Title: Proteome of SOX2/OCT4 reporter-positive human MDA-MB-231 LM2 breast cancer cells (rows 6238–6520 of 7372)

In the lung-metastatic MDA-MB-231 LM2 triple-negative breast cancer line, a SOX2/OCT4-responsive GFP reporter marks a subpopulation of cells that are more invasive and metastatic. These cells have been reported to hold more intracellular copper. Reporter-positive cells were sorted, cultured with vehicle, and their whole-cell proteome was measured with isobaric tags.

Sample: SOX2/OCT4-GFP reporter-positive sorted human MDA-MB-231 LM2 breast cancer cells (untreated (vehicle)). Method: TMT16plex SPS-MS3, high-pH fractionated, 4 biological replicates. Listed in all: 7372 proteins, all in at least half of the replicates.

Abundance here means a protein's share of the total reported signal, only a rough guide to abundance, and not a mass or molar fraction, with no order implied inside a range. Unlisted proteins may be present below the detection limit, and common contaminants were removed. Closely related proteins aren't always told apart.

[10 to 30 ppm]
Gene,Protein id,Description
A0A3B3ITR4,A0A3B3ITR4,Krev interaction trapped protein 1
ABRACL,Q9P1F3,Costars family protein ABRACL
ACSF2,E9PF16,"Acyl-CoA synthetase family member 2, mitochondrial"
ACTG1,V9HVZ7,Epididymis luminal protein 176
ADAM15,B7Z390,"cDNA FLJ53336, highly similar to ADAM 15"
ADISSP,Q9GZN8,Adipose-secreted signaling protein
ALG13,A0A087WX43,Putative bifunctional UDP-N-acetylglucosamine transferase and deubiquitinase ALG13
ALKBH6,Q3KRA9,Probable RNA/DNA demethylase ALKBH6
ANKRD16,Q6P6B7,Ankyrin repeat domain-containing protein 16
ANKRD61,A6NGH8,Ankyrin repeat domain-containing protein 61
ANKS6,Q68DC2,Ankyrin repeat and SAM domain-containing protein 6
AP3B2,Q13367,AP-3 complex subunit beta-2
AP5M1,E7EQ45,AP-5 complex subunit mu-1
APBA3,O96018,Amyloid-beta A4 precursor protein-binding family A member 3
ARG1,P05089,Arginase-1
ARHGAP27,Q6ZUM4,Rho GTPase-activating protein 27
ARL8B,B4E1J8,"cDNA FLJ56285, highly similar to ADP-ribosylation factor-like protein 8B"
ARMC5,B4DIU9,"cDNA FLJ56625, highly similar to Mus musculus armadillo repeat containing 5 (Armc5), mRNA"
ASB2,A0A024R6E7,"Ankyrin repeat and SOCS box-containing 2, isoform CRA_c"
ASCC1,B7Z518,"cDNA FLJ55237, highly similar to Homo sapiens activating signal cointegrator 1 complex subunit 1 (ASCC1), mRNA"
ATF6B,Q6AZW6,Activating transcription factor 6 beta
ATF7,B2R8U0,"cDNA, FLJ94063, highly similar to Homo sapiens activating transcription factor 7 (ATF7), mRNA"
ATG14,Q6ZNE5,Beclin 1-associated autophagy-related key regulator
ATXN1,A0A024R005,"Ataxin 1, isoform CRA_c"
ATXN1L,P0C7T5,Ataxin-1-like
ATXN7L3,Q14CW9,Ataxin-7-like protein 3
B4DNR0,B4DNR0,Distal membrane-arm assembly complex protein 2
BACE1,B7Z3K2,"cDNA FLJ54690, highly similar to Beta-secretase 1"
BAK1,B4E0L2,"cDNA FLJ56706, highly similar to Bcl-2 homologous antagonist/killer"
BIRC3,Q13489,Baculoviral IAP repeat-containing protein 3
BRMS1,H0YCF7,Breast cancer metastasis-suppressor 1
BTN3A2,P78410,Butyrophilin subfamily 3 member A2
C17orf70,A4ZI32,Fanconi anemia core complex 100 kDa subunit
C19orf53,Q9UNZ5,Leydig cell tumor 10 kDa protein homolog
C2CD2,Q9Y426,C2 domain-containing protein 2
C2CD2L,O14523,Phospholipid transfer protein C2CD2L
C5orf44,B7ZLB7,C5orf44 protein
C8orf33,A0A3B3IRR6,UPF0488 protein C8orf33
CACNA2D1,P54289,Voltage-dependent calcium channel subunit alpha-2/delta-1
CAMK1D,Q8IU85,Calcium/calmodulin-dependent protein kinase type 1D
CARMIL1,Q5VZK9,F-actin-uncapping protein LRRC16A
CBX4,A0A0S2Z5B2,"Chromobox homolog 4 (Pc class homolog, Drosophila), isoform CRA_a"
CCDC175,P0C221,Coiled-coil domain-containing protein 175
CCNT2,O60583,Cyclin-T2
CD302,Q8IX05,CD302 antigen
CDC42EP2,O14613,Cdc42 effector protein 2
CDKN2AIPNL,Q96HQ2,CDKN2AIP N-terminal-like protein
CDR2,Q01850,Cerebellar degeneration-related protein 2
CEP76,Q8TAP6,Centrosomal protein of 76 kDa
CHD7,A0A024R7V7,"Chromodomain helicase DNA binding protein 7, isoform CRA_a"
CHST11,Q9NPF2,Carbohydrate sulfotransferase 11
CHST15,Q7LFX5,Carbohydrate sulfotransferase 15
CMTM3,B3KQJ8,"CKLF-like MARVEL transmembrane domain containing 3, isoform CRA_b"
COBLL1,Q53SF7,Cordon-bleu protein-like 1
COMMD2,Q86X83,COMM domain-containing protein 2
CSNK1E,P49674,Casein kinase I isoform epsilon
CTNNA2,P26232,Catenin alpha-2
CTSZ,Q5U000,Cathepsin Z
CYFIP2,Q96F07,Cytoplasmic FMR1-interacting protein 2
CYP2U1,A8K1T7,"cDNA FLJ75600, highly similar to Homo sapiens cytochrome P450, family 2, subfamily U, polypeptide 1(CYP2U1), mRNA"
CYR61,Q9UID7,CYR61 protein
DCXR,A0A384NY14,"Dicarbonyl/L-xylulose reductase, isoform CRA_b"
DDX19B,Q9UMR2,ATP-dependent RNA helicase DDX19B
DENND5B,Q6ZUT9,DENN domain-containing protein 5B
DEPDC1B,A0A2X0SFC1,DEPDC1B
DEPDC5,O75140,GATOR1 complex protein DEPDC5
DGKZ,Q6ZT25,Diacylglycerol kinase
DNAH5,Q8TE73,Dynein axonemal heavy chain 5
DOM3Z,A0A024RCW7,"Dom-3 homolog Z (C. elegans), isoform CRA_b"
DOT1L,Q8TEK3,"Histone-lysine N-methyltransferase, H3 lysine-79 specific"
DPM3,Q6P184,DPM3 protein
DPP7,Q9UHL4,Dipeptidyl peptidase 2
DTWD2,D6RBD8,DTW domain-containing protein 2
EAF1,Q96JC9,ELL-associated factor 1
EEIG2,Q5T8I3,EEIG family member 2
EIF2AK1,B4DIP4,"cDNA FLJ58724, highly similar to Eukaryotic translation initiation factor2-alpha kinase 1"
ELF2,Q15723,ETS-related transcription factor Elf-2
ELK3,F8VUJ0,ETS domain-containing protein Elk-3
ELOC,Q15369,Elongin-C
EMC6,Q9BV81,ER membrane protein complex subunit 6
EMC9,Q9Y3B6,ER membrane protein complex subunit 9
EME1,Q96AY2,Structure-specific endonuclease subunit EME1
ENO3,P13929,Beta-enolase
EPHA4,A0A024R452,"EPH receptor A4, isoform CRA_a"
EPHA5,F8W9W0,Ephrin type-A receptor 5
ERF,B7Z6N1,"cDNA FLJ54385, highly similar to ETS domain-containing transcription factor ERF"
EXO1,Q9UQ84,Exonuclease 1
FADD,Q13158,FAS-associated death domain protein
FAM107B,Q9H098,Protein FAM107B
FAM135A,D6RCC7,Protein FAM135A
FAM13A,O94988,Protein FAM13A
FAM76B,Q5HYJ3,Protein FAM76B
FAM84B,A8K9V9,cDNA FLJ76064
FBXL19,H7C112,F-box/LRR-repeat protein 19
FBXO33,Q7Z6M2,F-box only protein 33
FBXW2,Q9UKT8,F-box/WD repeat-containing protein 2
FCGRT,A0A024QZI2,
FCHSD2,O94868,F-BAR and double SH3 domains protein 2
FGD1,A0A2X0SFE1,FGD1
FHOD3,Q2V2M9,FH1/FH2 domain-containing protein 3
FMO3,B7Z3M2,Flavin-containing monooxygenase
FOXJ2,Q9P0K8,Forkhead box protein J2
FUNDC2,Q9BWH2,FUN14 domain-containing protein 2
GALNS,P34059,N-acetylgalactosamine-6-sulfatase
GAREM1,Q9H706,GRB2-associated and regulator of MAPK protein 1
GMEB2,Q9UKD1,Glucocorticoid modulatory element-binding protein 2
GNPTAB,Q3T906,N-acetylglucosamine-1-phosphotransferase subunits alpha/beta
GPAM,Q8N1G6,"Glycerol-3-phosphate acyltransferase 1, mitochondrial"
GPR68,Q6NWR6,GPR68 protein
HEMK2,Q9Y5N5,Methyltransferase HEMK2
HLA-DRA,P01903,"HLA class II histocompatibility antigen, DR alpha chain"
HMGXB4,Q2M3X1,HMGXB4 protein
HOOK2,Q96ED9,Protein Hook homolog 2
ICA1,Q05084,Islet cell autoantigen 1
IL11,P20809,Interleukin-11
INO80D,Q53TQ3,INO80 complex subunit D
INO80E,Q8NBZ0,INO80 complex subunit E
INPP5B,P32019,"Type II inositol 1,4,5-trisphosphate 5-phosphatase"
IQSEC1,B4DGC5,"cDNA FLJ60491, highly similar to IQ motif and Sec7 domain-containing protein 1"
IRF3,A0A024QZE1,"Interferon regulatory factor 3, isoform CRA_a"
ITGB1BP1,O14713,Integrin beta-1-binding protein 1
KAT2B,Q92831,Histone acetyltransferase KAT2B
KCTD21,Q4G0X4,BTB/POZ domain-containing protein KCTD21
KDELR1,P24390,ER lumen protein-retaining receptor 1
KDM2B,Q8NHM5,Lysine-specific demethylase 2B
KLF5,B4DL96,"cDNA FLJ60663, highly similar to Krueppel-like factor 5"
KLHDC3,Q9BQ90,Kelch domain-containing protein 3
KLHL15,V9HWF1,Epididymis secretory protein Li 305
KLHL20,A0A024R940,"Kelch-like 20 (Drosophila), isoform CRA_b"
LARP1B,A0A3B3ISF0,La-related protein 1B
LGALS7,P47929,Galectin-7
LGALSL,Q3ZCW2,Galectin-related protein
LOC391322,A0A0F7RQT4,D-dopachrome tautomerase 3
LYPLAL1,Q5VWZ2,Lysophospholipase-like protein 1
MACROD1,Q9BQ69,ADP-ribose glycohydrolase MACROD1
MAOA,Q53EZ0,Amine oxidase
MAPK13,O15264,Mitogen-activated protein kinase 13
MARS2,B4DVV7,"cDNA FLJ51339, highly similar to Methionyl-tRNA synthetase, mitochondrial"
MBOAT1,Q6ZNC8,Membrane-bound glycerophospholipid O-acyltransferase 1
MBP,J3QQK6,Myelin basic protein
MED22,E7EN96,Mediator of RNA polymerase II transcription subunit 22
METTL17,Q9H7H0,"Ribosome assembly protein METTL17, mitochondrial"
METTL25,Q8N6Q8,Probable methyltransferase-like protein 25
MFAP3L,O75121,Microfibrillar-associated protein 3-like
MGAT5,Q09328,"Alpha-1,6-mannosylglycoprotein 6-beta-N-acetylglucosaminyltransferase A"
MIGA1,A0A2R8YDC7,Mitoguardin 1
MINDY1,Q8N5J2,Ubiquitin carboxyl-terminal hydrolase MINDY-1
MITD1,H7C3Q6,MIT domain-containing protein 1
MLF2,Q5U0N1,MLF2 protein
MRPL30,Q8TCC3,Large ribosomal subunit protein uL30m
MRPL40,Q9NQ50,Large ribosomal subunit protein mL40
MRPS26,Q9BYN8,Small ribosomal subunit protein mS26
MSANTD4,E9PLV2,Myb/SANT-like DNA-binding domain-containing protein 4
MT1L,Q93083,Metallothionein-1L
MTFR1,B4E3G8,"cDNA FLJ61576, highly similar to Mitochondrial fission regulator 1"
MTFR2,E9PN39,Mitochondrial fission regulator 2
MTG2,Q9H4K7,Mitochondrial ribosome-associated GTPase 2
MTO1,Q9Y2Z2,"5-taurinomethyluridine-[tRNA] synthase subunit MTO1, mitochondrial"
MTSS2,Q765P7,Protein MTSS 2
MYADM,A0A024R4N0,"HCG1640809, isoform CRA_b"
MYO9A,H3BRD5,Unconventional myosin-IXa
NAF1,Q96HR8,H/ACA ribonucleoprotein complex non-core subunit NAF1
NAGA,P17050,Alpha-N-acetylgalactosaminidase
ND5,C8XZF4,NADH-ubiquinone oxidoreductase chain 5
NDUFB6,A0A087WZX2,NADH dehydrogenase [ubiquinone] 1 beta subcomplex subunit 6
NEIL2,Q969S2,Endonuclease 8-like 2
NPRL2,Q8WTW4,GATOR1 complex protein NPRL2
NSD1,Q96L73,"Histone-lysine N-methyltransferase, H3 lysine-36 specific"
NUDT19,A8MXV4,Acyl-coenzyme A diphosphatase NUDT19
ORAI1,A0A024RBT3,Uncharacterized protein
PABIR1,Q96E09,PPP2R1A-PPP2R2A-interacting phosphatase regulator 1
PARP9,B7Z5L6,"cDNA FLJ54723, highly similar to Poly (ADP-ribose) polymerase 9"
PCBD2,Q9H0N5,Pterin-4-alpha-carbinolamine dehydratase 2
PCGF6,Q9BYE7,Polycomb group RING finger protein 6
PDE6D,Q6IB24,"Retinal rod rhodopsin-sensitive cGMP 3',5'-cyclic phosphodiesterase subunit delta"
PDK2,Q15119,"[Pyruvate dehydrogenase (acetyl-transferring)] kinase isozyme 2, mitochondrial"
PITX1,P78337,Pituitary homeobox 1
PLAAT3,P53816,Phospholipase A and acyltransferase 3
PLCB4,Q15147,"1-phosphatidylinositol 4,5-bisphosphate phosphodiesterase beta-4"
PLXNA2,O75051,Plexin-A2
PMEPA1,Q969W9,Protein TMEPAI
POGK,A0A024R8Y1,"Pogo transposable element with KRAB domain, isoform CRA_a"
POLR1D,P0DPB6,DNA-directed RNA polymerases I and III subunit RPAC2
POP7,O75817,Ribonuclease P protein subunit p20
PPP1R3G,B7ZBB8,Protein phosphatase 1 regulatory subunit 3G
PRCP,B7Z7Q6,"cDNA FLJ57232, highly similar to Lysosomal Pro-X carboxypeptidase (EC3.4.16.2)"
PRKCZ,Q05513,Protein kinase C zeta type
PRKD2,Q9BZL6,Serine/threonine-protein kinase D2
PRR3,B3KQA4,"cDNA FLJ90050 fis, clone HEMBA1002524, highly similar to Proline-rich protein 3"
PSMF1,Q92530,Proteasome inhibitor PI31 subunit
PXMP2,Q9NR77,Peroxisomal membrane protein 2
PXMP4,Q6FIF5,Peroxisomal membrane protein 4
Q9H3B0,Q9H3B0,PRO2051
Q9UMZ1,Q9UMZ1,Prothymosin a14
RAB38,Q7Z4W7,Rab-related GTP-binding protein
RAD54L2,Q9Y4B4,Helicase ARIP4
RBM47,A0AV96,RNA-binding protein 47
REL,B4E1P2,"cDNA FLJ59223, highly similar to C-Rel proto-oncogene protein"
RFFL,Q8WZ73,E3 ubiquitin-protein ligase rififylin
RHBDF1,Q96CC6,Inactive rhomboid protein 1
RILPL2,Q969X0,RILP-like protein 2
RIPK2,A0A0S2Z4Z8,Receptor-interacting serine-threonine kinase 2 isoform 1
RIT1,Q92963,GTP-binding protein Rit1
RNF185,A9X3U0,
RNF7,B2R4X4,"cDNA, FLJ92255, highly similar to Homo sapiens ring finger protein 7 (RNF7), mRNA"
ROBO4,Q8WZ75,Roundabout homolog 4
RPS6KB2,Q9UBS0,Ribosomal protein S6 kinase beta-2
S100A9,P06702,Protein S100-A9
SCAMP2,O15127,Secretory carrier-associated membrane protein 2
SENP2,B4E2S4,"cDNA FLJ54905, highly similar to Sentrin-specific protease 2"
SGF29,Q96ES7,SAGA-associated factor 29
SH3RF1,Q7Z6J0,E3 ubiquitin-protein ligase SH3RF1
SHKBP1,B2R6W9,"cDNA, FLJ93157, highly similar to Homo sapiens SH3KBP1 binding protein 1 (SHKBP1), mRNA"
SIMC1,Q8NDZ2,SUMO-interacting motif-containing protein 1
SKP2,A0A0A0MTL5,S-phase kinase-associated protein 2
SLAIN1,X6RDJ2,SLAIN motif-containing protein 1
SLC1A3,B4DHC6,Amino acid transporter
SLC25A46,Q96AG3,Mitochondrial outer membrane protein SLC25A46
SLC9A7,A0A087WXD1,Sodium/hydrogen exchanger
SMYD5,Q6GMV2,Protein-lysine N-trimethyltransferase SMYD5
SNRPF,P62306,Small nuclear ribonucleoprotein F
SNX25,B3KTI8,"cDNA FLJ38342 fis, clone FCBBF3028188, highly similar to Homo sapiens sorting nexin 25 (SNX25), mRNA"
SOD3,B2R9V7,Superoxide dismutase
SP2,Q02086,Transcription factor Sp2
SPIRE1,Q08AE8,Protein spire homolog 1
SPOP,O43791,Speckle-type POZ protein
SPPL2A,Q8TCT8,Signal peptide peptidase-like 2A
SPRTN,Q9H040,DNA-dependent metalloprotease SPRTN
SPRY2,O43597,Protein sprouty homolog 2
ST8SIA4,Q92187,"CMP-N-acetylneuraminate-poly-alpha-2,8-sialyltransferase"
STEAP2,Q8NFT2,Metalloreductase STEAP2
STRIP2,Q9ULQ0,Striatin-interacting protein 2
STX10,O60499,Syntaxin-10
STX1A,A8MZ54,Syntaxin-1A
SURF1,E5KRX5,SURF1-like protein
SVBP,Q8N300,Small vasohibin-binding protein
SVIP,Q8NHG7,Small VCP/p97-interacting protein
SWI5,H3BLW9,DNA repair protein SWI5 homolog
TBPL1,P62380,TATA box-binding protein-like 1
TCEA2,A0A0A0MT58,Transcription elongation factor A protein 2
TCF12,B4DZH5,"cDNA FLJ55753, highly similar to Transcription factor 12"
TDRKH,F6TB26,Tudor and KH domain-containing protein
TEAD1,P28347,Transcriptional enhancer factor TEF-1
TEX30,Q5JUR7,Testis-expressed protein 30
TFPT,A0A024R4Q5,"TCF3 (E2A) fusion partner (In childhood Leukemia), isoform CRA_c"
TINF2,B4DFJ1,"cDNA FLJ53728, highly similar to TERF1-interacting nuclear factor 2"
TMEM175,Q9BSA9,Endosomal/lysosomal proton channel TMEM175
TMEM201,Q5SNT2,Transmembrane protein 201
TMEM9,Q9P0T7,Proton-transporting V-type ATPase complex assembly regulator TMEM9
TNFRSF1A,P19438,Tumor necrosis factor receptor superfamily member 1A
TNIP2,Q8NFZ5,TNFAIP3-interacting protein 2
TNK2,Q59FX1,Uncharacterized protein
TPRN,Q4KMQ1,Taperin
TRAF5,O00463,TNF receptor-associated factor 5
TRAF7,B3KQY7,"cDNA FLJ33305 fis, clone BNGH42003529, highly similar to E3 ubiquitin protein ligase TRAF7"
TSEN54,Q7Z6J9,tRNA-splicing endonuclease subunit Sen54
TSPAN15,O95858,Tetraspanin-15
TSTD2,Q5T7W7,Thiosulfate sulfurtransferase/rhodanese-like domain-containing protein 2
TWSG1,Q9GZX9,Twisted gastrulation protein homolog 1
TXNL4B,Q9NX01,Thioredoxin-like protein 4B
TYW1,Q9NV66,S-adenosyl-L-methionine-dependent tRNA 4-demethylwyosine synthase TYW1
UBE2E2,A0A024R2Q2,"Ubiquitin-conjugating enzyme E2E 2 (UBC4/5 homolog, yeast), isoform CRA_a"
UBE2V2,Q15819,Ubiquitin-conjugating enzyme E2 variant 2
UBE2W,Q96B02,Ubiquitin-conjugating enzyme E2 W
UQCRFS1,P47985,"Cytochrome b-c1 complex subunit Rieske, mitochondrial"
USP20,A0A024R8A9,Ubiquitinyl hydrolase 1
VHL,P40337,von Hippel-Lindau disease tumor suppressor
VMP1,Q96GC9,Vacuole membrane protein 1
WASH6P,A9QQ22,Actin nucleation promoting factor
WDFY2,Q96P53,WD repeat and FYVE domain-containing protein 2
WDR4,P57081,tRNA (guanine-N(7)-)-methyltransferase non-catalytic subunit WDR4
WDTC1,Q8N5D0,WD and tetratricopeptide repeats protein 1
WDYHV1,A0A024R9I8,"Chromosome 8 open reading frame 32, isoform CRA_a"
WRN,Q14191,Bifunctional 3'-5' exonuclease/ATP-dependent helicase WRN
WWC2,Q6AWC2,Protein WWC2
ZFP36L1,B3KNA8,"cDNA FLJ14140 fis, clone MAMMA1002858, highly similar to Butyrate response factor 1"
ZFYVE27,Q5T4F4,Protrudin
ZNF573,Q86YE8,Zinc finger protein 573
ZNF579,Q8NAF0,Zinc finger protein 579
ZNF644,A7E234,ZNF644 protein
ZNF787,Q6DD87,Zinc finger protein 787
ZSWIM6,Q9HCJ5,Zinc finger SWIM domain-containing protein 6
ZSWIM9,Q86XI8,Uncharacterized protein ZSWIM9